Gallus gallus LsmAD domain-containing protein (ATXN2L)

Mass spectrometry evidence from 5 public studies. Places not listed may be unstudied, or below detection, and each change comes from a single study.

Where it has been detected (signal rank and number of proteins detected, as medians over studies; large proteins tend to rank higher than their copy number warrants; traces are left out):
• bursa of Fabricius (Gallus gallus with Reticuloendotheliosis virus) | rank 500 of 5600 (1 study)
• chondrogenic micromass culture | rank 720 of 5900 (1 study)
• midbrain | rank 1300 of 5800 (1 study)

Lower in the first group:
• day 15 vs day 1 of chondrogenic culture [chondrogenic micromass cultures from chicken embryonic limb bud chondroprogenitor cells]: 2.3× (n=3)
• day 6 vs day 1 of chondrogenic culture [chondrogenic micromass cultures from chicken embryonic limb bud chondroprogenitor cells]: 2.1× (n=3)

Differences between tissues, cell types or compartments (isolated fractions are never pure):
• migrasomes (collagen) vs cell body [Gallus gallus embryo cells]: 1.7× lower (n=3)
• migrasomes (trypsin) vs cell body [Gallus gallus embryo cells]: 1.7× lower (n=2)

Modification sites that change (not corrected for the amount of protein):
• T477 phosphorylation (A0A3Q2UET9): 4 h incubation at 37.8 °C vs diapause [chicken embryos (blastoderm)]: 1.3× higher (n=3)